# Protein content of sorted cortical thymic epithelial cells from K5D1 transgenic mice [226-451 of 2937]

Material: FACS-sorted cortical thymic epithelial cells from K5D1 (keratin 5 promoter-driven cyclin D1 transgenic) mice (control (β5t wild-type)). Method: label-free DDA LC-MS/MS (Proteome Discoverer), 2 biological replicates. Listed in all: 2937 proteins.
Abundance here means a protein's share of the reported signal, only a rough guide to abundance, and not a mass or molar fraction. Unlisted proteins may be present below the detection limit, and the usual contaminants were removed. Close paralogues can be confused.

Guanine nucleotide-binding protein G(i) subunit alpha-2 (Gnai2): 0.071%; D-dopachrome decarboxylase (Ddt): 0.071%; Procathepsin L (Ctsl): 0.071%; T-complex protein 1 subunit epsilon (Cct5): 0.071%; Proteasome subunit alpha type-5 (Psma5): 0.07%; MICOS complex subunit Mic60 (Immt): 0.07%; Alcohol dehydrogenase class-3 (Adh5): 0.07%; Proteasome subunit alpha type-4 (Psma4): 0.069%; Aspartate aminotransferase, cytoplasmic (Got1): 0.068%; Non-selective voltage-gated ion channel VDAC2 (Vdac2): 0.068%; Calponin-3 (Cnn3): 0.068%; Delta-1-pyrroline-5-carboxylate dehydrogenase, mitochondrial (Aldh4a1): 0.068%; Cystatin-B (Cstb): 0.067%; Ras-related protein Rap-1b (Rap1b): 0.067%; 26S proteasome regulatory subunit 7 (Psmc2): 0.067%; Aldehyde dehydrogenase, mitochondrial (Aldh2): 0.067%; Major vault protein (Mvp): 0.067%; Protein RCC2 (Rcc2): 0.067%; T-complex protein 1 subunit delta (Cct4): 0.066%; Annexin A7 (Anxa7): 0.066%; Poly(rC)-binding protein 1 (Pcbp1): 0.065%; Dolichyl-diphosphooligosaccharide--protein glycosyltransferase subunit 1 (Rpn1): 0.065%; Electron transfer flavoprotein subunit alpha, mitochondrial (Etfa): 0.064%; Bifunctional purine biosynthesis protein ATIC (Atic): 0.064%.
Splicing factor, proline- and glutamine-rich (Sfpq): 0.064%; Aspartate--tRNA ligase, cytoplasmic (Dars1): 0.064%; Peroxiredoxin-6 (Prdx6): 0.063%; Vimentin (Vim): 0.062%; Isocitrate dehydrogenase [NADP] cytoplasmic (Idh1): 0.062%; S-formylglutathione hydrolase (Esd): 0.061%; Nicotinamide phosphoribosyltransferase (Nampt): 0.061%; Leukotriene A-4 hydrolase (Lta4h): 0.06%; C-1-tetrahydrofolate synthase, cytoplasmic (Mthfd1): 0.06%; Serine/threonine-protein phosphatase PP1-alpha catalytic subunit (Ppp1ca): 0.06%; 2-oxoglutarate dehydrogenase complex component E1 (Ogdh): 0.06%; V-type proton ATPase catalytic subunit A (Atp6v1a): 0.059%; Large ribosomal subunit protein eL8 (Rpl7a): 0.059%; Large ribosomal subunit protein eL18 (Rpl18): 0.059%; Trifunctional enzyme subunit beta, mitochondrial (Hadhb): 0.059%; 26S proteasome non-ATPase regulatory subunit 2 (Psmd2): 0.059%; Large ribosomal subunit protein uL13 (Rpl13a): 0.059%; Transcription intermediary factor 1-beta (Trim28): 0.059%; Septin-11 (Septin11): 0.059%; Thiosulfate sulfurtransferase (Tst): 0.058%; Neutral alpha-glucosidase AB (Ganab): 0.058%; ATP-dependent RNA helicase DDX1 (Ddx1): 0.058%; Heterogeneous nuclear ribonucleoproteins C1/C2 (Hnrnpc): 0.057%; Small ribosomal subunit protein uS8 (Rps15a): 0.057%.
Matrin-3 (Matr3): 0.057%; Macrophage migration inhibitory factor (Mif): 0.057%; Xanthine dehydrogenase/oxidase (Xdh): 0.057%; Epoxide hydrolase 1 (Ephx1): 0.057%; Core histone macro-H2A.1 (Macroh2a1): 0.057%; PDZ and LIM domain protein 1 (Pdlim1): 0.056%; Coatomer subunit alpha (Copa): 0.056%; 3-ketoacyl-CoA thiolase, mitochondrial (Acaa2): 0.056%; RNA-binding protein FUS (Fus): 0.056%; Pre-mRNA-processing factor 19 (Prpf19): 0.056%; 26S proteasome non-ATPase regulatory subunit 11 (Psmd11): 0.056%; Proteasome subunit beta type-10 (Psmb10): 0.055%; 26S proteasome non-ATPase regulatory subunit 3 (Psmd3): 0.055%; UDP-glucose:glycoprotein glucosyltransferase 1 (Uggt1): 0.055%; Cytoskeleton-associated protein 4 (Ckap4): 0.055%; Cytochrome b-c1 complex subunit 2, mitochondrial (Uqcrc2): 0.055%; Ras-related protein Rab-11B (Rab11b): 0.055%; Serine/arginine-rich splicing factor 1 (Srsf1): 0.055%; Glutathione S-transferase P 1 (Gstp1): 0.055%; Heterogeneous nuclear ribonucleoprotein U-like protein 2 (Hnrnpul2): 0.055%; Carbonyl reductase [NADPH] 1 (Cbr1): 0.054%; Unconventional myosin-Ic (Myo1c): 0.054%; Heterogeneous nuclear ribonucleoprotein Q (Syncrip): 0.053%; Large ribosomal subunit protein uL2 (Rpl8): 0.053%.
Proteasome subunit alpha type-3 (Psma3): 0.053%; 26S proteasome non-ATPase regulatory subunit 1 (Psmd1): 0.053%; Proteasome subunit beta type-11 (Psmb11): 0.052%; Calpain-2 catalytic subunit (Capn2): 0.052%; Antigen peptide transporter 2 (Tap2): 0.052%; Calnexin (Canx): 0.052%; Glutathione S-transferase LANCL1 (Lancl1): 0.052%; Actin-related protein 3 (Actr3): 0.052%; TAR DNA-binding protein 43 (Tardbp): 0.052%; Thymus-specific serine protease (Prss16): 0.052%; Glutamate dehydrogenase 1, mitochondrial (Glud1): 0.052%; Methylmalonate-semialdehyde/malonate-semialdehyde dehydrogenase [acylating], mitochondrial (Aldh6a1): 0.051%; 26S proteasome regulatory subunit 6B (Psmc4): 0.051%; T-complex protein 1 subunit eta (Cct7): 0.051%; U5 small nuclear ribonucleoprotein 200 kDa helicase (Snrnp200): 0.051%; RNA-splicing ligase RtcB homolog (Rtcb): 0.051%; Long-chain specific acyl-CoA dehydrogenase, mitochondrial (Acadl): 0.051%; Integrin beta-4 (Itgb4): 0.05%; Cytochrome b-c1 complex subunit 1, mitochondrial (Uqcrc1): 0.05%; Probable ATP-dependent RNA helicase DDX17 (Ddx17): 0.05%; Dihydrolipoyl dehydrogenase, mitochondrial (Dld): 0.049%; Plastin-2 (Lcp1): 0.048%; L-xylulose reductase (Dcxr): 0.048%; Scinderin (Scin): 0.048%.
Staphylococcal nuclease domain-containing protein 1 (Snd1): 0.047%; Phosphoglucomutase-like protein 5 (Pgm5): 0.047%; Large ribosomal subunit protein eL15 (Rpl15): 0.047%; Enoyl-CoA hydratase, mitochondrial (Echs1): 0.046%; Adenosylhomocysteinase (Ahcy): 0.046%; Septin-2 (Septin2): 0.046%; Large ribosomal subunit protein uL6 (Rpl9): 0.046%; 116 kDa U5 small nuclear ribonucleoprotein component (Eftud2): 0.046%; 26S proteasome regulatory subunit 4 (Psmc1): 0.045%; Glyoxalase domain-containing protein 4 (Glod4): 0.045%; 26S proteasome regulatory subunit 6A (Psmc3): 0.045%; Guanine nucleotide-binding protein G(I)/G(S)/G(T) subunit beta-2 (Gnb2): 0.045%; Histone H3.2 (H3c2): 0.045%; Plasminogen receptor (KT) (Plgrkt): 0.045%; Gelsolin (Gsn): 0.045%; Cathepsin D (Ctsd): 0.045%; Coatomer subunit beta' (Copb2): 0.045%; Dolichyl-diphosphooligosaccharide--protein glycosyltransferase subunit 2 (Rpn2): 0.045%; Prohibitin-2 (Phb2): 0.044%; DNA topoisomerase 2-beta (Top2b): 0.044%; 4-trimethylaminobutyraldehyde dehydrogenase (Aldh9a1): 0.044%; 14-3-3 protein beta/alpha (Ywhab): 0.044%; Sorbitol dehydrogenase (Sord): 0.044%; Peptidyl-prolyl cis-trans isomerase FKBP4 (Fkbp4): 0.044%.
Fatty acid-binding protein, adipocyte (Fabp4): 0.044%; Mitogen-activated protein kinase 1 (Mapk1): 0.043%; F-actin-capping protein subunit alpha-2 (Capza2): 0.043%; Glutathione reductase, mitochondrial (Gsr): 0.043%; Electrogenic aspartate/glutamate antiporter SLC25A13, mitochondrial (Slc25a13): 0.043%; ATP synthase peripheral stalk subunit OSCP, mitochondrial (Atp5po): 0.043%; Cell division control protein 42 homolog (Cdc42): 0.042%; Alpha-mannosidase 2 (Man2a1): 0.042%; Lysine--tRNA ligase (Kars1): 0.042%; Splicing factor 3B subunit 3 (Sf3b3): 0.042%; Peroxiredoxin-5, mitochondrial (Prdx5): 0.042%; Aldo-keto reductase family 1 member A1 (Akr1a1): 0.041%; F-actin-capping protein subunit beta (Capzb): 0.041%; Eukaryotic translation initiation factor 2 subunit 3, X-linked (Eif2s3x): 0.041%; Adenylosuccinate synthetase isozyme 2 (Adss2): 0.041%; Ubiquitin carboxyl-terminal hydrolase 5 (Usp5): 0.041%; Ras-related protein Rab-2A (Rab2a): 0.041%; Serpin B5 (Serpinb5): 0.041%; ELAV-like protein 1 (Elavl1): 0.04%; Fibronectin (Fn1): 0.04%; RNA-binding protein 14 (Rbm14): 0.04%; E3 ubiquitin-protein ligase NEDD4 (Nedd4): 0.04%; Dolichyl-diphosphooligosaccharide--protein glycosyltransferase 48 kDa subunit (Ddost): 0.04%; Ribosome-binding protein 1 (Rrbp1): 0.04%.
H-2 class II histocompatibility antigen gamma chain (Cd74): 0.04%; Extended synaptotagmin-1 (Esyt1): 0.04%; NADH-cytochrome b5 reductase 3 (Cyb5r3): 0.039%; Non-selective voltage-gated ion channel VDAC3 (Vdac3): 0.039%; 26S proteasome non-ATPase regulatory subunit 6 (Psmd6): 0.039%; Chloride intracellular channel protein 1 (Clic1): 0.039%; Tubulin beta-6 chain (Tubb6): 0.039%; Vesicle-associated membrane protein-associated protein A (Vapa): 0.039%; Pyridoxal kinase (Pdxk): 0.039%; Hypoxia up-regulated protein 1 (Hyou1): 0.039%; Isochorismatase domain-containing protein 1 (Isoc1): 0.039%; 14-3-3 protein theta (Ywhaq): 0.039%; Prostaglandin E synthase 3 (Ptges3): 0.039%; Protein transport protein Sec31A (Sec31a): 0.039%; AP-2 complex subunit beta (Ap2b1): 0.039%; Protein SET (Set): 0.038%; Importin subunit beta-1 (Kpnb1): 0.038%; Large ribosomal subunit protein uL1 (Rpl10a): 0.038%; Prohibitin 1 (Phb1): 0.038%; ATP-citrate synthase (Acly): 0.038%; Ubiquitin-conjugating enzyme E2 N (Ube2n): 0.038%; cAMP-dependent protein kinase type I-alpha regulatory subunit (Prkar1a): 0.038%; Puromycin-sensitive aminopeptidase (Npepps): 0.038%; Elongation factor Tu, mitochondrial (Tufm): 0.038%.
26S proteasome regulatory subunit 10B (Psmc6): 0.037%; 1-phosphatidylinositol 4,5-bisphosphate phosphodiesterase delta-1 (Plcd1): 0.037%; Small ribosomal subunit protein eS7 (Rps7): 0.037%; Band 4.1-like protein 3 (Epb41l3): 0.037%; Macrophage-capping protein (Capg): 0.037%; Serine/arginine-rich splicing factor 7 (Srsf7): 0.037%; OCIA domain-containing protein 2 (Ociad2): 0.037%; Serpin H1 (Serpinh1): 0.037%; Eukaryotic translation initiation factor 5A-1 (Eif5a): 0.037%; DNA damage-binding protein 1 (Ddb1): 0.037%; RuvB-like 2 (Ruvbl2): 0.036%; Serine/arginine-rich splicing factor 2 (Srsf2): 0.036%; Succinate--CoA ligase [ADP/GDP-forming] subunit alpha, mitochondrial (Suclg1): 0.036%; Large ribosomal subunit protein eL14 (Rpl14): 0.036%; ATP-dependent RNA helicase DHX15 (Dhx15): 0.036%; Scaffold protein ILK (Ilk): 0.036%; Presequence protease, mitochondrial (Pitrm1): 0.036%; Large ribosomal subunit protein eL20 (Rpl18a): 0.036%; Antigen peptide transporter 1 (Tap1): 0.036%; 26S proteasome non-ATPase regulatory subunit 12 (Psmd12): 0.035%; rRNA 2'-O-methyltransferase fibrillarin (Fbl): 0.035%; Tubulin alpha-4A chain (Tuba4a): 0.035%; Interleukin enhancer-binding factor 3 (Ilf3): 0.035%; Proteasome subunit beta type-2 (Psmb2): 0.035%.
Proteasome subunit beta type-3 (Psmb3): 0.035%; Succinyl-CoA:3-ketoacid coenzyme A transferase 1, mitochondrial (Oxct1): 0.035%; Lupus La protein homolog (Ssb): 0.035%; 26S proteasome non-ATPase regulatory subunit 13 (Psmd13): 0.035%; Ornithine aminotransferase, mitochondrial (Oat): 0.035%; Ras-related protein Rab-5C (Rab5c): 0.034%; Cofilin-1 (Cfl1): 0.034%; Ubiquitin carboxyl-terminal hydrolase 15 (Usp15): 0.034%; NADH-ubiquinone oxidoreductase 75 kDa subunit, mitochondrial (Ndufs1): 0.034%; Tropomyosin alpha-1 chain (Tpm1): 0.034%; Hydroxyacylglutathione hydrolase, mitochondrial (Hagh): 0.034%; Histone-binding protein RBBP4 (Rbbp4): 0.034%; RuvB-like 1 (Ruvbl1): 0.034%; Actin-related protein 2/3 complex subunit 2 (Arpc2): 0.034%; Coatomer subunit delta (Arcn1): 0.034%; Plasma membrane calcium-transporting ATPase 1 (Atp2b1): 0.034%; 5-oxoprolinase (Oplah): 0.034%; CD82 antigen (Cd82): 0.034%; Src substrate cortactin (Cttn): 0.033%; Tubulin alpha-1A chain (Tuba1a): 0.033%; TRPM8 channel-associated factor 2 (Tcaf2): 0.033%; Hemoglobin subunit beta-1 (Hbb-b1): 0.033%; Coronin-1A (Coro1a): 0.033%; Adenosine deaminase (Ada): 0.033%.
Peroxisomal multifunctional enzyme type 2 (Hsd17b4): 0.033%; Very long-chain specific acyl-CoA dehydrogenase, mitochondrial (Acadvl): 0.033%; Beta-2-syntrophin (Sntb2): 0.033%; ADP-ribosylation factor-like protein 8A (Arl8a): 0.033%; Platelet-activating factor acetylhydrolase IB subunit beta (Pafah1b1): 0.033%; NAD-dependent malic enzyme, mitochondrial (Me2): 0.033%; Eukaryotic translation initiation factor 3 subunit A (Eif3a): 0.033%; Methanethiol oxidase (Selenbp1): 0.032%; Cyclin-dependent kinase 4 (Cdk4): 0.032%; Antiviral innate immune response effector IFIT1 (Ifit1): 0.032%.